Jupiter microtubule associated homolog 2 (JPT2), Bos taurus [G3N151]

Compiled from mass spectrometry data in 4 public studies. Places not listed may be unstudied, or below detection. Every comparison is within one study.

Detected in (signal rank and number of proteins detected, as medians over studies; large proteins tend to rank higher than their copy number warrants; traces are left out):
- endometrial epithelial cells	rank 890 of 1700 (1 study)
- MDBK cells	rank 1700 of 3100 (1 study)
- MDBK cells (Bos taurus with Caprine alphaherpesvirus 1)	rank 1700 of 3100 (1 study)
- myoblasts	rank 3200 of 4800 (1 study)
- kidney	rank 3500 of 5200 (1 study)

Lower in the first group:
- primary bovine myoblast lines derived from skeletal muscle and expanded in culture | conventional differentiation medium vs undifferentiated myoblasts in myoblast medium | 1.8x (n=2)